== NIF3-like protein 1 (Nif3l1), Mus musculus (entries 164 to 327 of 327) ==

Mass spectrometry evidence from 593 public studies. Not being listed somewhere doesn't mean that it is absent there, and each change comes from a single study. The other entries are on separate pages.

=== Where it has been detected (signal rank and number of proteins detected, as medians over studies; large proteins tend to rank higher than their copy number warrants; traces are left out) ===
* medial prefrontal cortex	#1500 of 2400 (1 study)
* cultured hippocampal neurons	#2000 of 4400 (1 study)
* heart	#2100 of 4800 (16 studies, middle half 1700 to 2500)
* NIH-3T3 cells	#2100 of 4900 (5 studies, 1800 to 2600)
* lung fibroblasts	#2600 of 7100 (1 study)
* LLC cells	#2300 of 5500 (1 study)
* osteoclasts	#1800 of 3400 (1 study)
* neural stem cells	#1900 of 4000 (3 studies, 1400 to 2800)
* spermatogonia	#2400 of 5900 (2 studies, 2000 to 2700)
* MEF cells	#2200 of 5100 (1 study)
* naive CD8+ T cells	#2100 of 4700 (2 studies, 1900 to 2300)
* lung	#2400 of 6300 (14 studies, middle half 1600 to 2800)
* fetal liver HSPCs	#1900 of 3800 (1 study)
* granulosa cells	#1800 of 3200 (1 study)
* thymus	#2800 of 7800 (3 studies, 1800 to 3000)
* blood plasma	#1500 of 2400 (1 study)
* gastrocnemius muscle	#1900 of 3800 (4 studies, 1500 to 2300)
* calvaria	#2100 of 4600 (1 study)
* γδT17 cells	#2500 of 6100 (1 study)
* olfactory bulb	#1700 of 2800 (1 study)
* T-cell blasts	#2000 of 4100 (1 study)
* CD8+ T cells	#2600 of 6800 (10 studies, middle half 1700 to 2900)
* forepaw	#1900 of 3500 (1 study)
* epididymal white adipose tissue	#2400 of 5500 (4 studies, 1700 to 3200)
* mammary tumor cells	#1700 of 2800 (2 studies)
* Hoxb8 progenitor cells	#2300 of 4800 (1 study)
* soleus muscle	#2300 of 4800 (5 studies, 1400 to 2700)
* MH22a cells	#2600 of 6300 (1 study)
* microglia	#2500 of 5600 (8 studies, middle half 2200 to 2800)
* lung neutrophils	#2100 of 4000 (2 studies, 1900 to 2300)
* peritoneal macrophages	#2800 of 6800 (1 study)
* lymph node T cells	#2800 of 7000 (1 study)
* proximal colon	#2600 of 5900 (1 study)
* 3T3-L1 adipocytes	#1800 of 3000 (1 study)
* bone marrow inflammatory monocytes	#2800 of 6700 (1 study)
* colon	#2100 of 3900 (9 studies, middle half 1800 to 2200)
* E0771 cells	#2700 of 6000 (1 study)
* muscle satellite cells	#1800 of 2700 (1 study)
* AML cells	#2600 of 5600 (1 study)
* Hoxb8-FL cells	#1800 of 2600 (1 study)
* quadriceps muscle	#2400 of 4700 (2 studies)
* spinal cord macrophages	#3200 of 8400 (1 study)
* hippocampal CA pyramidal cell layer	#2100 of 3800 (1 study)
* diaphragm	#2800 of 6100 (1 study)
* brain endothelial cells	#2500 of 4900 (4 studies, 1600 to 2800)
* left ventricle	#2500 of 4800 (5 studies, 1600 to 3100)
* right atrium	#2600 of 5500 (2 studies, 2200 to 3100)
* distal colon	#2700 of 6000 (1 study)
* left atrium	#2600 of 5300 (2 studies, 1900 to 3300)
* heart infarct border zone	#1900 of 2900 (1 study)
* GT1-7 cells	#2300 of 4200 (1 study)
* forebrain	#3200 of 7600 (1 study)
* peritoneal mast cells	#2500 of 4700 (1 study)
* natural killer cells	#2500 of 4600 (2 studies, 2300 to 2700)
* muscle stem cells	#2800 of 5900 (2 studies, 2300 to 3300)
* cytotoxic T cells	#3000 of 6600 (5 studies, 2300 to 3200)
* mixed forebrain culture	#2200 of 3300 (1 study)
* spermatocytes	#3100 of 7000 (1 study)
* round spermatids	#2900 of 6100 (2 studies, 2900 to 3000)
* CGR8 cells	#2900 of 6000 (1 study)
* back skin	#2300 of 3600 (1 study)
* right ventricle	#2700 of 4900 (3 studies, 2000 to 3100)
* muscle	#2200 of 3500 (1 study)
* skeletal muscle	#2400 of 3800 (9 studies, middle half 1600 to 2600)
* ileum	#3000 of 6100 (1 study)
* bone marrow pro/pre-B cells	#2500 of 4200 (1 study)
* cardiac outflow tract	#3000 of 6200 (1 study)
* glomerulus	#3300 of 7200 (2 studies, 1700 to 4800)
* Y1 cells	#2300 of 3400 (1 study)
* preCFU-E bone marrow progenitors	#2600 of 4400 (1 study)
* dentate gyrus granule cell layer	#2400 of 3700 (1 study)
* preMegE bone marrow progenitors	#2600 of 4200 (1 study)
* bone marrow monocytes	#2500 of 4100 (1 study)
* spleen B cells	#3000 of 5900 (2 studies, 2600 to 3500)
* intestinal epithelial cells	#3400 of 7300 (1 study)
* glomerular endothelial cells	#2500 of 4000 (1 study)
* blood basophils	#2500 of 3700 (1 study)
* bone marrow neutrophils	#2500 of 3800 (2 studies, 2400 to 2700)
* mast cells	#3300 of 6600 (1 study)
* MutuDC cells	#3300 of 6400 (1 study)
* hippocampal graft (Homo sapiens with Mus musculus)	#3600 of 7600 (1 study)
* Ba/F3 cells	#3100 of 5300 (2 studies, 2900 to 3200)
* lung adenocarcinoma cells	#3200 of 5500 (1 study)
* splenic red pulp macrophages	#3500 of 6400 (1 study)
* peritoneal exudate cells	#3000 of 4700 (1 study)
* Paneth cells (Mus musculus with Salmonella enterica)	#2900 of 4600 (1 study)
* colon epithelium (Mus musculus with Citrobacter rodentium)	#3500 of 6300 (1 study)
* pluripotent stem cells	#3700 of 7000 (1 study)
* mini-oocytes	#3500 of 6000 (1 study)
* Th2 cells	#3900 of 7200 (2 studies, 3300 to 4500)
* Paneth cells	#3100 of 4600 (1 study)
* ML-1 cells	#4100 of 7000 (1 study)
* colon epithelial cells	#4100 of 6800 (3 studies, 2700 to 4600)
* skin fibroblasts	#3700 of 5400 (1 study)
* hepatoma cells	#4900 of 8600 (1 study)

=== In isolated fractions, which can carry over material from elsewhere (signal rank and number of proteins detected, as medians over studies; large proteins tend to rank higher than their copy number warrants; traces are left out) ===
* cortical cultures, culture medium (Mus musculus with Human alphaherpesvirus 1)	#600 of 2600 (1 study)
* cancer-associated fibroblasts, culture medium	#810 of 3400 (1 study)
* cortical neuron neurites, neurites	#990 of 4500 (1 study)
* hepatic stellate cells, cytosol	#830 of 3100 (1 study)
* hippocampus, cytosol	#1400 of 7800 (1 study)
* pancreatic cancer cells, culture medium	#820 of 2800 (1 study)
* cerebral cortex, cytosol	#1400 of 8200 (1 study)
* cortical neuron soma, soma	#1200 of 5800 (1 study)
* brown adipose tissue, mitochondria	#1100 of 4300 (1 study)
* brain endothelial cells, extracellular vesicles	#1200 of 4900 (1 study)
* gastrocnemius muscle, soluble fraction	#1200 of 4300 (1 study)
* bone marrow, cytoplasm	#1500 of 7300 (1 study)
* bone marrow, membranes	#1700 of 8900 (1 study)
* striatum, synaptosomes	#1600 of 7800 (1 study)
* cerebral cortex, synaptosomes	#1700 of 8100 (1 study)
* bone marrow neutrophils, neutrophil extracellular traps	#1300 of 4600 (1 study)
* hippocampus, synaptosomes	#1600 of 6600 (2 studies, 1400 to 1900)
* cerebral cortex, synaptoneurosomes	#1900 of 8600 (1 study)
* heart left ventricle, soluble fraction	#1700 of 5500 (1 study)
* gonadal white adipocytes, culture medium	#2000 of 6900 (1 study)
* brain microvessels, microvascular fragments	#2400 of 9100 (1 study)

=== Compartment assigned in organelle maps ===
* mitochondrion (UniProt gives cytoplasm and nucleus)	cortical neurons
* cytoplasm	liver

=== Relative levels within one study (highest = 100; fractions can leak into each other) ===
* brain 100, liver 49, kidney 38
* lung 100, spleen 70, thymus 53, kidney 43
* BV-2 cells 100, cultured microglia 44, microglia 15
* brain 100, heart 54, large intestine 53, lung 52, down to bone marrow 34
* fractions of neural stem cells: cytosol 100, whole 46, nucleus 15
* fractions of 4T1 cells: 2800 g pellet 100, blebbisomes 95, large extracellular vesicles 75, motile vesicles 61, down to small extracellular vesicles 15

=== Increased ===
* day 3 vs day 0 of reprogramming, wild-type — mouse embryonic fibroblasts and early iPSC colonies during reprogramming with Yamanaka factors — 2.1-fold (n=3)
* day 3 vs day 0 of reprogramming, CYLD-deficient — mouse embryonic fibroblasts and early iPSC colonies during reprogramming with Yamanaka factors — 1.8-fold (n=3)
* 48 h of epiblast-like cell induction vs untreated — mouse embryonic stem cells (E14TG2a) differentiated towards epiblast-like cells — 1.6-fold (n=4)
* 72 h of epiblast-like cell induction vs untreated — mouse embryonic stem cells (E14TG2a) differentiated towards epiblast-like cells — 1.7-fold (n=4)
* serum/LIF steady state vs 2iL ground state — mouse E14Tg2a embryonic stem cells — 1.7-fold (n=3)
* epiblast-like stem cells (72 h) vs 2iL ground state — mouse E14Tg2a embryonic stem cells — 1.6-fold (n=3)
* CHIR99021 only (PD0325901 withdrawn) for 3 days vs 2iL — mouse E14Tg2a embryonic stem cells — 1.6-fold (n=3)
* Lrpprc knockout vs control at 7 weeks of age — Percoll-purified mitochondria from hearts of mice — 2.4-fold (n=4)
* hepatocyte-specific Atg7 knockout vs control — cytoplasmic fraction of livers from 3-month-old C57BL/6 mice — 1.7-fold
* E15.5 vs E14 — neocortex lysate of CD-1 mice — 1.7-fold (n=3)
* cycloheximide vs control — mouse NIH/3T3 fibroblasts — 1.8-fold (n=4)

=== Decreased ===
* LPS + IL-4 stimulation vs naive — primary B cells from mouse lymph nodes, activated in culture — 1.9-fold (n=3)
* anti-CD40 (40 h) vs naive — B cells purified from lymph nodes of adult C57BL/6 mice — 1.5-fold (n=3)
* anti-CD40 + IL-4 (40 h) vs naive — B cells purified from lymph nodes of adult C57BL/6 mice — 1.5-fold (n=3)
* blastocyst vs full-grown oocyte — blastocysts from C57BL/6J female x PWK/PhJ male mice, cultured in vitro from 8-cell embryos vs full-grown oocytes of C57BL/6J female mice — 2.2-fold (n=2)
* high-fat diet vs normal chow diet — interscapular brown adipose tissue of mice — 1.3-fold (n=4)
* diet-induced obesity (high-fat diet) vs normal chow control — brown adipose tissue of adult male C57BL/6J mice — 1.8-fold (n=6)
* wild-type C. rodentium-attached cells (6 dpi) vs uninfected — EpCAM+ colonic epithelial cells sorted from distal colon of C57BL/6 mice — 1.4-fold (n=3)
* CRM12 C. rodentium-attached cells (6 dpi) vs uninfected — EpCAM+ colonic epithelial cells sorted from distal colon of C57BL/6 mice — 1.3-fold (n=3)
* CYLD-deficient vs wild-type, day 4 of reprogramming — mouse embryonic fibroblasts and early iPSC colonies during reprogramming with Yamanaka factors — 1.5-fold (n=3)
* day 4 neutrophils vs day 0 progenitors, control cells — neutrophils differentiated from mouse Hoxb8 cells for 4 days vs mouse Hoxb8 cell-derived progenitors, before differentiation — 3.7-fold (n=3)
* valinomycin with oleic acid vs valinomycin alone — mouse NIH-3T3 fibroblasts — 2.4-fold (n=3)
* Mov10l1 conditional knockout vs littermate control — testes of adult mice — 1.7-fold (n=5)

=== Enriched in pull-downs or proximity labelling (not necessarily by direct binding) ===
* AP-2α pull-down vs control IgG — anti-AP-2α pull-downs from embryonic mouse telencephalon (cortex) lysates vs anti-IgG pull-downs from embryonic mouse telencephalon (cortex) lysates — quantified only in AP-2α pull-down (n=5)
* RACK2 pull-down vs beads without RACK2, both with 10 uM KIKIC peptide — pull-downs with avidin beads from mouse liver lysate — 12-fold (n=2)

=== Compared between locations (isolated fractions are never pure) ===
* MoVes vs small EVs — extracellular vesicles from mouse 4T1 breast cancer cells — 4.4-fold higher (n=3)
* brain capillary fraction vs whole brain lysate — Mus musculus — 2.3-fold lower (n=4)
* isolated brain endothelial cells vs full brain tissue — Mus musculus — 1.8-fold lower (n=4)
* kidney vs brain — Mus musculus — 2.6-fold lower (n=2)
* kidney vs brain — Mus musculus — 1.5-fold lower (n=2)
* left atrium vs left ventricle — heart tissue of mice — 1.7-fold higher (n=3)
* liver vs brain — Mus musculus — 2-fold lower (n=2)
* lung vs kidney — Mus musculus — 1.8-fold higher (n=3)
* lung vs liver, ZT7 — Mus musculus nuclear extract — 1.7-fold higher (n=3)
* nucleus vs whole cell input — mouse neural stem cells — 2.7-fold lower (n=4)
* nucleus vs cytosol — mouse neural stem cells — 6.2-fold lower (n=4)
* outer nuclear layer vs photoreceptor segments, in control mice — Mus musculus — 1.8-fold lower (n=6)
* exosomes vs parental cell lysate — Mus musculus T-cell blasts — 13-fold lower (n=3)
* TIS vs parental cell lysate — Mus musculus T-cell blasts — 7-fold higher (n=3)
* thymus vs spleen — Mus musculus — 1.5-fold lower (n=3)